Title: LOC100782224 – Remorin C-terminal domain-containing protein in Glycine max [I1JKB3]

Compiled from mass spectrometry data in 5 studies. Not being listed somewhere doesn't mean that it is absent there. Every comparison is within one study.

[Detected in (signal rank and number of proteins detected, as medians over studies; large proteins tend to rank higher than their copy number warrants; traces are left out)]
tempeh (microbial community with Glycine max)  rank 740 of 1100 (1 study)
alternative protein food  rank 1800 of 4300 (1 study)
root  rank 2500 of 5500 (1 study)
seed  rank 2400 of 3500 (1 study)
leaf  rank 4400 of 7200 (1 study)